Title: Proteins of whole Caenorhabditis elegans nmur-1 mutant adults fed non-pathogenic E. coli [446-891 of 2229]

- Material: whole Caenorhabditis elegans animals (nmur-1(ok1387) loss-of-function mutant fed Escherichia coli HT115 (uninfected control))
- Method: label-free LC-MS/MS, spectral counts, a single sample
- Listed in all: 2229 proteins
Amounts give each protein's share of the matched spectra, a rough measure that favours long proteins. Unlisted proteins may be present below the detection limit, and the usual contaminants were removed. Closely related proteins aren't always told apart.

- EGF-like domain-containing protein (him-4) [0.067%]
- Uridine 5'-monophosphate synthase (umps-1) [0.067%]
- Peptidyl-prolyl cis-trans isomerase 5 (cyn-5) [0.067%]
- UPF0375 protein ule-4 (ule-4) [0.066%]
- Transcriptional activator plp-1 (plp-1) [0.066%]
- Cysteine synthase 1 (cysl-1) [0.066%]
- Putative H/ACA ribonucleoprotein complex subunit 4 (dkc-1) [0.066%]
- Large ribosomal subunit protein uL14 (rpl-23) [0.066%]
- DUF1525 domain-containing protein (CELE_D1054.10) [0.065%]
- Lamin-1 (lmn-1) [0.065%]
- Proteasome subunit beta type-3 (pbs-3) [0.065%]
- Homologous to Drosophila SQD (Squid) protein (sqd-1) [0.065%]
- Large ribosomal subunit protein uL23B (rpl-23A.2) [0.065%]
- Glutathione S-transferase P (gst-1) [0.065%]
- Probable succinyl-CoA:3-ketoacid coenzyme A transferase, mitochondrial (C05C10.3) [0.065%]
- Large ribosomal subunit protein eL22 (rpl-22) [0.065%]
- Eukaryotic translation initiation factor 3 subunit I (eif-3.I) [0.064%]
- Large ribosomal subunit protein eL27 (rpl-27) [0.064%]
- Peroxidase skpo-1 (skpo-1) [0.064%]
- 1,4-alpha-glucan branching enzyme (CELE_T04A8.7) [0.064%]
- Pyruvate dehydrogenase E1 component subunit beta, mitochondrial (pdhb-1) [0.064%]
- Saposin B-type domain-containing protein (spp-14) [0.064%]
- Troponin T (mup-2) [0.064%]
- Large ribosomal subunit protein uL5A (rpl-11.1) [0.064%]
- Geranylgeranyl transferase type-2 subunit alpha (CELE_M57.2) [0.064%]
- Superoxide dismutase [Mn] 1, mitochondrial (sod-2) [0.063%]
- Probable arginine--tRNA ligase, cytoplasmic (rars-1) [0.063%]
- Peptidase S1 domain-containing protein (CELE_F48E3.4) [0.063%]
- Large ribosomal subunit protein eL21 (rpl-21) [0.063%]
- Proteasome subunit alpha type-4 (pas-3) [0.063%]
- Intermediate filament protein ifa-2 (mua-6) [0.063%]
- dUTP diphosphatase (dut-1) [0.063%]
- Nematode Specific Peptide family (C04G2.9) [0.062%]
- Small ribosomal subunit protein eS25 (rps-25) [0.062%]
- Coatomer subunit beta (copb-1) [0.062%]
- PAW domain-containing protein (CELE_Y50D4B.4) [0.062%]
- Acyl CoA DeHydrogenase (acdh-7) [0.062%]
- tRNA (cytosine(34)-C(5))-methyltransferase (nsun-2) [0.062%]
- Protein-synthesizing GTPase (eif-2gamma) [0.062%]
- Inosine-5'-monophosphate dehydrogenase (T22D1.3) [0.062%]
- Eukaryotic translation initiation factor 5A-1 (iff-1) [0.062%]
- Methanethiol oxidase (CELE_Y37A1B.5) [0.062%]
- Serine/threonine-protein phosphatase 2A catalytic subunit (let-92) [0.062%]
- Cystatin cpi-1 (cpi-1) [0.062%]
- Profilin-2 (pfn-2) [0.062%]
- Fatty acid-binding protein homolog 3 (lbp-3) [0.061%]
- UDP-Glucose Glycoprotein glucosylTransferase (uggt-1) [0.061%]
- DUF19 domain-containing protein (CELE_Y57G11B.5) [0.061%]
- M20_dimer domain-containing protein (CELE_Y71H2AM.11) [0.061%]
- ATP-dependent RNA helicase laf-1 (laf-1) [0.061%]
- GrpE protein homolog, mitochondrial (C34C12.8) [0.061%]
- Uterine Lumin Expressed/locailized (ule-2) [0.061%]
- Glutathione S-Transferase (gst-27) [0.061%]
- CTP synthase (ctps-1) [0.061%]
- Eukaryotic peptide chain release factor subunit 1 (erfa-1) [0.06%]
- Cathepsin Z-1 (cpz-1) [0.06%]
- Myotactin form B (let-805) [0.06%]
- Cuticle protein (CELE_E04F6.8) [0.06%]
- Probable methylenetetrahydrofolate reductase (NADPH) (mthf-1) [0.06%]
- ATP-dependent RNA helicase glh-4 (glh-4) [0.06%]
- Peptidylprolyl isomerase (fkb-1) [0.06%]
- Glutamine--fructose-6-phosphate transaminase (isomerizing) (gfat-1) [0.059%]
- Ubiquitin-conjugating enzyme E2 ubc-18 (ubc-18) [0.059%]
- Galectin (lec-6) [0.059%]
- Methionine aminopeptidase 2 (map-2) [0.059%]
- ABC transporter, class F (abcf-2) [0.059%]
- PCI domain-containing protein (rpn-5) [0.059%]
- Adenylyl cyclase-associated protein (cas-1) [0.059%]
- ThioredoXin-Like (txl-1) [0.058%]
- Stress-induced-phosphoprotein 1 (sti-1) [0.058%]
- KLOtho (Mammalian aging-associated protein) homolog (klo-1) [0.058%]
- CPN-1 (cpn-1) [0.058%]
- Small ribosomal subunit protein uS15 (rps-13) [0.058%]
- Eukaryotic translation initiation factor 3 subunit L (eif-3.l) [0.058%]
- Lin-5 (Five) Interacting protein (lfi-1) [0.058%]
- L-lactate dehydrogenase (ldh-1) [0.057%]
- Probable V-type proton ATPase subunit G (vha-10) [0.057%]
- Large ribosomal subunit protein uL11 (rpl-12) [0.057%]
- Kynureninase (kynu-1) [0.057%]
- 26S proteasome non-ATPase regulatory subunit 6 (rpn-7) [0.057%]
- RutC family protein C23G10.2 (C23G10.2) [0.057%]
- C-type LECtin (CELE_F28B4.3) [0.057%]
- Coatomer subunit epsilon (cope-1) [0.056%]
- 26S proteasome regulatory subunit 8 (rpt-6) [0.056%]
- C-type LECtin (CELE_T25C12.3) [0.056%]
- HECT-type E3 ubiquitin transferase (eel-1) [0.056%]
- Orotate phosphoribosyltransferase (R12E2.11) [0.056%]
- TransThyretin-Related family domain (ttr-51) [0.056%]
- DNA replication licensing factor MCM2 (mcm-2) [0.056%]
- ATP synthase F(0) complex subunit B2, mitochondrial (asb-2) [0.056%]
- Esterase cest-33 (cest-33) [0.056%]
- Acyl CoA DeHydrogenase (acdh-9) [0.055%]
- Fatty-acid and retinol-binding protein 1 (far-1) [0.055%]
- Proteasome subunit alpha type-2 (pas-2) [0.055%]
- Acyl CoA DeHydrogenase (acdh-12) [0.055%]
- GMP reductase (gmpr-1) [0.055%]
- Proteasome subunit beta type-1 (pbs-6) [0.055%]
- GEI-4 (Four) Interacting protein (gfi-1) [0.055%]
- Asparagine--tRNA ligase, cytoplasmic (nars-1) [0.054%]
- Titin homolog (ttn-1) [0.054%]
- Calponin-homology (CH) domain-containing protein (cpn-4) [0.054%]
- Peptidase A1 domain-containing protein (asp-2) [0.054%]
- Eukaryotic translation initiation factor 3 subunit B (eif-3.B) [0.054%]
- Coronin-7 (pod-1) [0.054%]
- Nucleoside hydrolase (Y43F8C.13) [0.053%]
- Profilin-3 (pfn-3) [0.053%]
- DNA helicase (mcm-3) [0.053%]
- Probable 2-oxoadipate dehydrogenase complex component E1 homolog (ogdh-2) [0.053%]
- Reticulon-like protein (ret-1) [0.053%]
- Mitochondrial methylmalonyl-CoA epimerase (mce-1) [0.053%]
- Probable replication factor A 73 kDa subunit (rpa-1) [0.053%]
- Intermediate filament protein ifc-2 (ifc-2) [0.052%]
- Putative serine protease K12H4.7 (K12H4.7) [0.052%]
- Thioredoxin domain-containing protein (CELE_R05H5.3) [0.052%]
- Probable glutathione S-transferase gst-36 (gst-36) [0.052%]
- Large ribosomal subunit protein eL15 (rpl-15) [0.052%]
- Regulator of chromosome condensation (ran-3) [0.052%]
- ATP synthase subunit O, mitochondrial (atp-3) [0.052%]
- Transthyretin-like protein 16 (ttr-16) [0.052%]
- MAO-C-like dehydratase domain (maoc-1) [0.052%]
- Aspartate aminotransferase (got-2.1) [0.052%]
- Carn_acyltransf domain-containing protein (B0395.3) [0.051%]
- Phenylalanine-4-hydroxylase (pah-1) [0.051%]
- Importin subunit alpha-3 (ima-3) [0.051%]
- Probable histone-binding protein lin-53 (lin-53) [0.051%]
- ABC transporter, class E (abce-1) [0.051%]
- Peptidase A1 domain-containing protein (asp-13) [0.051%]
- Branched-chain-amino-acid aminotransferase, cytosolic (bcat-1) [0.051%]
- Uncharacterized protein ZK1307.1 (ZK1307.1) [0.05%]
- Alanine--glyoxylate aminotransferase 2, mitochondrial (CELE_T09B4.8) [0.05%]
- Probable nuclear transport factor 2 (ran-4) [0.05%]
- NADH-ubiquinone oxidoreductase 75 kDa subunit, mitochondrial (nuo-5) [0.05%]
- Abhydrolase_2 domain-containing protein (ath-1) [0.05%]
- Alpha-actinin, sarcomeric (atn-1) [0.05%]
- MPN domain-containing protein (rpn-8) [0.05%]
- UV excision repair protein RAD23 (rad-23) [0.05%]
- Prion-like-(Q/N-rich)-domain-bearing protein (CELE_Y43F8B.1) [0.05%]
- Cytochrome c 2.1 (cyc-2.1) [0.05%]
- DUF1513 domain-containing protein (CELE_K09E2.3) [0.049%]
- AAA domain-containing protein (CELE_F45D11.14) [0.049%]
- MercaptoPyruvate SulfurTransferase homolog (mpst-3) [0.049%]
- Cystatin cpi-2 (cpi-2) [0.049%]
- Large ribosomal subunit protein eL13 (rpl-13) [0.049%]
- Saposin B-type domain-containing protein (spp-5) [0.049%]
- Secreted protein (CELE_ZC373.2) [0.049%]
- Quinoid DihydroPteridine Reductase (qdpr-1) [0.049%]
- Proteasome subunit beta (pbs-2) [0.049%]
- Eukaryotic translation initiation factor 3 subunit E (eif-3.E) [0.048%]
- Small ribosomal subunit protein uS9 (rps-16) [0.048%]
- Aldedh domain-containing protein (alh-10) [0.048%]
- Actin-depolymerizing factor 2, isoform c (unc-60) [0.048%]
- Probable 3-hydroxyisobutyrate dehydrogenase, mitochondrial (B0250.5) [0.048%]
- Probable prefoldin subunit 5 (pfd-5) [0.048%]
- Transthyretin-like protein 15 (ttr-15) [0.048%]
- Small ribosomal subunit protein eS21 (rps-21) [0.048%]
- Catalase (ctl-3) [0.048%]
- Microtubule-Associated Protein Homolog (maph-1.2) [0.048%]
- Small ribosomal subunit protein uS12 (rps-23) [0.048%]
- Conserved regulator of innate immunity protein 3 (cri-3) [0.048%]
- Rab-2 (unc-108) [0.048%]
- 40S ribosomal protein S24 (rps-24) [0.048%]
- cAMP-dependent protein kinase regulatory subunit (kin-2) [0.048%]
- Non-muscle MYosin (nmy-2) [0.047%]
- Dihydrolipoyllysine-residue succinyltransferase component of 2-oxoglutarate dehydrogenase complex, mitochondrial (dlst-1) [0.047%]
- Glucosidase 2 subunit beta (CELE_ZK1307.8) [0.047%]
- Heat shock protein Hsp-16.1/Hsp-16.11 (hsp-16.1) [0.047%]
- Putative metalloproteinase inhibitor tag-225 (tag-225) [0.047%]
- Inositol monophosphatase ttx-7 (ttx-7) [0.047%]
- ACB domain-containing protein (ech-4) [0.047%]
- Microsomal triglyceride transfer protein homolog (dsc-4) [0.047%]
- 60S ribosomal protein L27a (CELE_Y37E3.8) [0.047%]
- ZM domain-containing protein (pqn-22) [0.047%]
- Clustered mitochondria protein homolog (clu-1) [0.047%]
- Acyl-CoA-binding protein homolog 1 (acbp-1) [0.047%]
- Large ribosomal subunit protein eL33 (rpl-35A) [0.047%]
- Large ribosomal subunit protein eL43 (rpl-37A) [0.047%]
- Glycylpeptide N-tetradecanoyltransferase (nmt-1) [0.046%]
- Importin subunit alpha-2 (ima-2) [0.046%]
- Calponin homology domain-containing protein (chdp-1) [0.046%]
- DUF19 domain-containing protein (CELE_F53H4.2) [0.046%]
- Peptidase A1 domain-containing protein (asp-5) [0.045%]
- Probable S-adenosylmethionine synthase 4 (sams-4) [0.045%]
- Exportin-2 (xpo-2) [0.045%]
- Large ribosomal subunit protein P1 (rplp-1) [0.045%]
- Aminotran_1_2 domain-containing protein (nkat-3) [0.045%]
- Tubulin alpha chain (tba-1) [0.045%]
- COP9/Signalosome and eIF3 complex-shared subunit 1 (cif-1) [0.045%]
- ADP-ribosylation factor 1-like 2 (arf-1) [0.045%]
- BPTI/Kunitz inhibitor domain-containing protein (CELE_K11D12.13) [0.045%]
- Large ribosomal subunit protein uL24 (rpl-26) [0.045%]
- PKS_ER domain-containing protein (CELE_ZK829.7) [0.045%]
- Probable medium-chain specific acyl-CoA dehydrogenase 10, mitochondrial (acdh-10) [0.045%]
- Eukaryotic translation initiation factor 5B (iffb-1) [0.044%]
- Uterine Lumin Expressed/locailized (ule-5) [0.044%]
- Probable 26S proteasome regulatory subunit rpn-6.1 (rpn-6.1) [0.044%]
- Large ribosomal subunit protein eL36 (rpl-36) [0.044%]
- CCHC-type domain-containing protein (CELE_K08D12.3) [0.044%]
- cGMP-dependent protein kinase egl-4 (egl-4) [0.044%]
- RAB family (rab-7) [0.044%]
- Proteasome subunit beta type-2 (pbs-4) [0.044%]
- Notch ligand osm-11 (osm-11) [0.044%]
- RPN13_C domain-containing protein (rpn-13) [0.044%]
- Non-specific lipid-transfer protein-like 2 (daf-22) [0.044%]
- Probable glutathione S-transferase 5 (gst-5) [0.044%]
- Nucleolin homolog 1 (nucl-1) [0.044%]
- VWFA domain-containing protein (CELE_K06G5.1) [0.043%]
- Probable delta-1-pyrroline-5-carboxylate synthase (alh-13) [0.043%]
- PERMeable eggshell (perm-2) [0.043%]
- Lipase_3 domain-containing protein (CELE_T21H3.1) [0.043%]
- Large ribosomal subunit protein uL13 (rpl-13A) [0.043%]
- THaumatiN family (thn-2) [0.043%]
- Ubiquilin (ubql-1) [0.043%]
- Tryptophanyl-tRNA synthetase (wars-1) [0.043%]
- Acyl-peptide hydrolase (dpf-4) [0.043%]
- Glucose-6-phosphate 1-dehydrogenase (gspd-1) [0.043%]
- Importin N-terminal domain-containing protein (imb-1) [0.043%]
- Serine--pyruvate aminotransferase (agxt-1) [0.043%]
- Pyridoxal phosphate homeostasis protein (F09E5.8) [0.043%]
- TropoNin T (tnt-2) [0.043%]
- Putative phospholipase B-like 1 (Y37D8A.2) [0.043%]
- Gamma-cystathionase (cbl-1) [0.042%]
- Small nuclear ribonucleoprotein Sm D3 (snr-1) [0.042%]
- Peptidyl-prolyl cis-trans isomerase 1 (cyn-1) [0.042%]
- Isochorismatase domain-containing protein (marb-1) [0.042%]
- FH2 domain-containing protein (CELE_Y55F3AM.13) [0.042%]
- Methenyltetrahydrofolate cyclohydrolase (dao-3) [0.042%]
- Hypoxia up-regulated protein 1 (CELE_T14G8.3) [0.042%]
- Probable phosphoserine aminotransferase (F26H9.5) [0.042%]
- Eukaryotic translation initiation factor 6 (eif-6) [0.042%]
- Co-chaperone protein daf-41 (daf-41) [0.042%]
- Proteasome subunit beta (pbs-1) [0.041%]
- SCP2 domain-containing protein (dhs-6) [0.041%]
- Copper chaperone (cuc-1) [0.041%]
- Histone H4 (his-1) [0.041%]
- DUF19 domain-containing protein (CELE_LLC1.2) [0.041%]
- Chitin-binding domain protein cbd-1 (cbd-1) [0.041%]
- Cytosolic purine 5'-nucleotidase (CELE_Y71H10B.1) [0.041%]
- Histone H2B 2 (his-4) [0.041%]
- Tyrosine--tRNA ligase (yars-1) [0.041%]
- FAD_binding_2 domain-containing protein (CELE_F48E8.3) [0.041%]
- Probable glutathione S-transferase 7 (gst-7) [0.041%]
- Nuclear Pore complex Protein (npp-21) [0.041%]
- CS domain-containing protein (nud-1) [0.04%]
- Fatty acid-binding protein homolog 5 (lbp-5) [0.04%]
- Nucleolar protein 16 (CELE_F49E2.5) [0.04%]
- Probable maleylacetoacetate isomerase (gst-42) [0.04%]
- Acidic leucine-rich nuclear phosphoprotein 32-related protein 2 (T19H12.2) [0.04%]
- Probable prefoldin subunit 3 (pfd-3) [0.04%]
- Probable histone chaperone asf-1 (unc-85) [0.04%]
- Tyramine beta-hydroxylase (tbh-1) [0.04%]
- Lipoamide acyltransferase component of branched-chain alpha-keto acid dehydrogenase complex, mitochondrial (dbt-1) [0.04%]
- Uncharacterized protein T28D9.1 (T28D9.1) [0.039%]
- GILT-like protein F37H8.5 (F37H8.5) [0.039%]
- Glutathione transferase omega-1 (gsto-1) [0.039%]
- Ribose-phosphate diphosphokinase (CELE_R151.2) [0.039%]
- WD_REPEATS_REGION domain-containing protein (aipl-1) [0.039%]
- Laminin-like protein lam-2 (lam-2) [0.039%]
- Guanyl-specific ribonuclease pgl-3 (pgl-3) [0.039%]
- Glutathione S-transferase 4 (gst-4) [0.039%]
- Small ribosomal subunit protein eS26 (rps-26) [0.039%]
- Inositol-3-phosphate synthase (inos-1) [0.039%]
- Pyruvate kinase (pyk-2) [0.039%]
- Adenine phosphoribosyltransferase (aprt-1) [0.039%]
- Glycogenin-1 (gyg-1) [0.038%]
- Probable 26S proteasome complex subunit dss-1 (dss-1) [0.038%]
- C-type LECtin (clec-65) [0.038%]
- SUMO-activating enzyme subunit uba-2 (uba-2) [0.038%]
- Protein tfg-1 (tfg-1) [0.038%]
- Dynamin-1-like protein drp-1 (drp-1) [0.038%]
- Actin-related protein 3 (arx-1) [0.038%]
- RRM domain-containing protein (rbm-3.2) [0.038%]
- Lipid droplet localized protein (ldp-1) [0.038%]
- Prion-like (glutamine/asparagine-rich) domain bearing protein pqn-59 (pqn-59) [0.038%]
- Casein kinase II subunit alpha (kin-3) [0.038%]
- Probable phosphoribosylformylglycinamidine synthase (pfas-1) [0.038%]
- NAD(P)-bd_dom domain-containing protein (C01F1.3) [0.038%]
- Phosphatidylethanolamine-binding protein (CELE_Y69E1A.5) [0.038%]
- 6-phosphofructo-2-kinase (pfkb-1.1) [0.038%]
- Phosphotransferase (hxk-3) [0.038%]
- Aha1_N domain-containing protein (ahsa-1) [0.038%]
- Hydroxy-Acyl-CoA Dehydrogenase (hacd-1) [0.037%]
- Putative 6-phosphogluconolactonase (Y57G11C.3) [0.037%]
- Ubiquitin carboxyl-terminal hydrolase (CELE_H34C03.2) [0.037%]
- Na(+)/H(+) exchange regulatory cofactor-like protein nrfl-1 (nrfl-1) [0.037%]
- Mesocentin (dig-1) [0.037%]
- DNA topoisomerase 2 top-2 (top-2) [0.037%]
- Uterine Lumin Expressed/locailized (ule-1) [0.037%]
- Probable N-acetylgalactosaminyltransferase 8 (gly-8) [0.037%]
- LIM zinc-binding domain-containing protein (mlp-1) [0.037%]
- Aspartic protease 10 (hrg-7) [0.037%]
- PX domain-containing protein (snx-3) [0.036%]
- Dynein light chain 1, cytoplasmic (dlc-1) [0.036%]
- Large ribosomal subunit protein eL24 (rpl-24) [0.036%]
- Mitochondrial import inner membrane translocase subunit tim-13 (tin-13) [0.036%]
- Alkyldihydroxyacetonephosphate synthase (ads-1) [0.036%]
- Fatty acid-binding protein homolog 7 (lbp-7) [0.036%]
- Aminopeptidase ltah-1.1 (ltah-1.1) [0.036%]
- G domain-containing protein (C18B2.5) [0.036%]
- Transket_pyr domain-containing protein (bckd-1b) [0.036%]
- Conserved Cysteine/Glycine domain protein (ccg-1) [0.036%]
- Secreted protein (CELE_F08B12.4) [0.036%]
- Elongation factor Ts, mitochondrial (tsfm-1) [0.036%]
- Galectin (lec-5) [0.036%]
- Laminin-like protein epi-1 (epi-1) [0.036%]
- DB domain-containing protein (dao-2) [0.036%]
- Histone H2A (his-57) [0.036%]
- Catechol-O-MethylTransferase family (comt-3) [0.036%]
- Heterogeneous nuclear ribonucleoprotein A1 (hrpa-1) [0.036%]
- ABC transporter, class F (abcf-3) [0.035%]
- Vacuolar H ATPase (vha-20) [0.035%]
- Lysozyme-like protein 1 (lys-1) [0.035%]
- Eukaryotic translation initiation factor 5 (C37C3.2) [0.035%]
- Probable elongation factor 1-beta/1-delta 1 (eef-1B.1) [0.035%]
- TransThyretin-Related family domain (ttr-48) [0.035%]
- Protein hsr-9 (hsr-9) [0.035%]
- Calmodulin (cmd-1) [0.035%]
- Anamorsin homolog (T20B12.7) [0.035%]
- SUMO-activating enzyme subunit aos-1 (aos-1) [0.035%]
- PLaSTin (Actin bundling protein) homolog (plst-1) [0.034%]
- Myosin-2 essential light chain (mlc-5) [0.034%]
- Thymosin beta (tth-1) [0.034%]
- Deoxyhypusine hydroxylase (dohh-1) [0.034%]
- Succinate--CoA ligase [GDP-forming] subunit beta, mitochondrial (sucg-1) [0.034%]
- Nuclear protein localization protein 4 homolog 1 (npl-4.1) [0.034%]
- Kinetochore-associated protein rod-1 (rod-1) [0.034%]
- ATP-citrate synthase (acly-2) [0.034%]
- Butyryl-CoA dehydrogenase (ivd-1) [0.033%]
- Beta-hexosaminidase A (hex-1) [0.033%]
- Heterogeneous nuclear ribonucleoprotein K homolog (hrpk-1) [0.033%]
- DUF148 domain-containing protein (C42D4.1) [0.033%]
- C-type LECtin (clec-50) [0.033%]
- C6 domain-containing protein (CELE_Y47G6A.33) [0.033%]
- DeHydrogenases, Short chain (dhs-14) [0.033%]
- Ubiquitin-conjugating enzyme E2 2 (let-70) [0.033%]
- 15-oxoprostaglandin 13-reductase (CELE_M106.3) [0.033%]
- DB domain-containing protein (CELE_F55H12.4) [0.033%]
- Probable splicing factor, arginine/serine-rich 3 (rsp-3) [0.033%]
- Thioredoxin domain-containing protein (C32D5.8) [0.033%]
- U5 small nuclear ribonucleoprotein 200 kDa helicase (snrp-200) [0.033%]
- Thioredoxin domain-containing protein 17 (CELE_Y71H2AR.1) [0.033%]
- RNA helicase (CELE_F33D11.10) [0.032%]
- 26S proteasome non-ATPase regulatory subunit 14 (rpn-11) [0.032%]
- Ras-like GTP-binding protein rhoA (rho-1) [0.032%]
- Probable dynactin subunit 2 (dnc-2) [0.032%]
- DUF19 domain-containing protein (CELE_D1086.3) [0.032%]
- NADH dehydrogenase [ubiquinone] 1 alpha subcomplex subunit 10, mitochondrial (nuo-4) [0.032%]
- Probable rho GDP-dissociation inhibitor (rhi-1) [0.032%]
- Probable GMP synthase [glutamine-hydrolyzing] (gmps-1) [0.032%]
- Probable small nuclear ribonucleoprotein Sm D1 (snr-3) [0.032%]
- Neuropeptide-Like Protein (C45B2.1) [0.032%]
- PKS_ER domain-containing protein (CELE_R04B5.5) [0.032%]
- Probable glutaryl-CoA dehydrogenase, mitochondrial (F54D5.7) [0.032%]
- Aldedh domain-containing protein (alh-7) [0.032%]
- DLH domain-containing protein (CELE_D1022.4) [0.032%]
- DNaJ domain (Prokaryotic heat shock protein) (dnj-12) [0.032%]
- Ubiquitin-like protein 1-ribosomal protein eS31 fusion protein (ubl-1) [0.032%]
- Eukaryotic translation initiation factor 4E-3 (ife-3) [0.032%]
- GYF domain-containing protein gyf-1 (gyf-1) [0.032%]
- Hypoxia up-regulated protein 1 (CELE_T24H7.2) [0.032%]
- TWinFilin actin binding protein homolog (twf-2) [0.032%]
- Saposin B-type domain-containing protein (spp-2) [0.032%]
- Tubulin alpha chain (tba-4) [0.032%]
- Actin-1 (act-1) [0.032%]
- Tubulin beta-2 chain (tbb-2) [0.032%]
- Mitotic checkpoint protein bub-3 (bub-3) [0.032%]
- Signal sequence receptor subunit delta (trap-4) [0.032%]
- Eukaryotic Initiation Factor (eif-3.j) [0.031%]
- DUF4440 domain-containing protein (CELE_Y105C5B.5) [0.031%]
- Saposin B-type domain-containing protein (spp-3) [0.031%]
- Tr-type G domain-containing protein (eftu-2) [0.031%]
- Mitochondrial prohibitin complex protein 1 (phb-1) [0.031%]
- ELongin B (elb-1) [0.031%]
- NLPC_P60 domain-containing protein (CELE_H03A11.2) [0.031%]
- Oxidored_FMN domain-containing protein (CELE_F17A9.4) [0.031%]
- Probable coatomer subunit delta (copd-1) [0.031%]
- Uncharacterized protein R102.4 (R102.4) [0.031%]
- Probable urocanate hydratase (Y51H4A.7) [0.031%]
- Glutaredoxin 3 (glrx-3) [0.031%]
- F-actin-capping protein subunit beta (cap-2) [0.03%]
- DNaJ domain (Prokaryotic heat shock protein) (dnj-19) [0.03%]
- Eukaryotic translation initiation factor 2A (eif-2A) [0.03%]
- Cytosolic Fe-S cluster assembly factor NUBP1 homolog (nubp-1) [0.03%]
- Vacuolar protein sorting-associated protein 13 (CELE_T08G11.1) [0.03%]
- Histidine ammonia-lyase (haly-1) [0.03%]
- Galectin (lec-4) [0.03%]
- Small ribosomal subunit protein eS28 (rps-28) [0.03%]
- Large ribosomal subunit protein uL29 (rpl-35) [0.03%]
- J domain-containing protein (dnj-13) [0.03%]
- Small ubiquitin-related modifier (smo-1) [0.03%]
- F-actin-capping protein subunit alpha (cap-1) [0.03%]
- Uncharacterized protein F13E6.1 (F13E6.1) [0.03%]
- ATP synthase subunit delta, mitochondrial (F58F12.1) [0.03%]
- Xanthine dehydrogenase (xdh-1) [0.03%]
- Elongation factor G, mitochondrial (gfm-1) [0.03%]
- Putative H/ACA ribonucleoprotein complex subunit 2-like protein (Y48A6B.3) [0.03%]
- L-xylulose reductase (dhs-21) [0.03%]
- P-type domain-containing protein (aagr-1) [0.03%]
- Pre-mRNA-processing factor 19 (prp-19) [0.03%]
- Ubiquinol-Cytochrome c oxidoReductase complex (ucr-2.2) [0.029%]
- Regulator of microtubule dynamics protein 1 (rmd-1) [0.029%]
- HTH cro/C1-type domain-containing protein (mbf-1) [0.029%]
- TransThyretin-Related family domain (ttr-36) [0.029%]
- UPF0375 protein Y45F10C.4 (Y45F10C.4) [0.029%]
- Protein phosphatase 1 regulatory subunit SDS22 homolog (sds-22) [0.029%]
- SUPpressor (sup-36) [0.029%]
- Ubiquitin fusion degradation protein 3 homolog (ufd-3) [0.029%]
- Uncharacterized protein R05D3.9 (R05D3.9/R05D3.10) [0.029%]
- Periplasmic protein (CELE_E04F6.9) [0.029%]
- RNA-binding protein rnp-4 (rnp-4) [0.029%]
- ZP domain-containing protein (CELE_F52E1.14) [0.029%]
- Probable protein phosphatase 2C T23F11.1 (ppm-2) [0.029%]
- Ubiquitin carboxyl-terminal hydrolase ubh-4 (ubh-4) [0.029%]
- Fatty Acid CoA Synthetase family (acs-1) [0.028%]
- Sm domain-containing protein (lsm-7) [0.028%]
- Cytidine deaminase (cdd-2) [0.028%]
- Gut esterase 1 (ges-1) [0.028%]
- Ubiquitin-fold modifier 1 (ufm-1) [0.028%]
- Zinc finger protein ZPR1 homolog (W03F9.1) [0.028%]
- GCV_T domain-containing protein (CELE_F39H2.3) [0.028%]
- NADH dehydrogenase [ubiquinone] flavoprotein 1, mitochondrial (nuo-1) [0.028%]
- TransThyretin-Related family domain (ttr-41) [0.028%]
- DNA replication licensing factor MCM7 (mcm-7) [0.028%]
- Putative phospholipase B-like 2 (F09B12.3) [0.028%]
- Small COPII coat GTPase SAR1 (sar-1) [0.028%]
- LYSozyme (lys-4) [0.028%]
- TEP (ThiolEster containing Protein) (tep-1) [0.027%]
- Large ribosomal subunit protein eL31 (rpl-31) [0.027%]
- NADPH--cytochrome P450 reductase (emb-8) [0.027%]
- Glutathione synthetase (gss-1) [0.027%]
- DUF4440 domain-containing protein (CELE_R102.2) [0.027%]
- Single-stranded DNA-binding protein, mitochondrial (mtss-1) [0.027%]
- Talin (tln-1) [0.027%]
- Glutaredoxin (glrx-5) [0.027%]
- Ig-like domain-containing protein (oig-2) [0.027%]
- Ubiquitin-conjugating enzyme E2 13 (ubc-13) [0.027%]
- AP complex subunit beta (apb-1) [0.027%]
- Nematode Specific Peptide family (CELE_Y69E1A.2) [0.027%]
- Dolichyl-diphosphooligosaccharide--protein glycosyltransferase subunit 1 (ribo-1) [0.027%]
- Vinculin (deb-1) [0.027%]
- Probable mannose-6-phosphate isomerase (ZK632.4) [0.027%]
- Ferritin (ftn-2) [0.027%]
- V-type proton ATPase subunit S1 (vha-19) [0.027%]
- Protein zwilch homolog (zwl-1) [0.027%]
- Alpha-carbonic anhydrase domain-containing protein (cah-4) [0.027%]
- TransThyretin-Related family domain (ttr-47) [0.026%]
- 26S proteasome non-ATPase regulatory subunit 8 (rpn-12) [0.026%]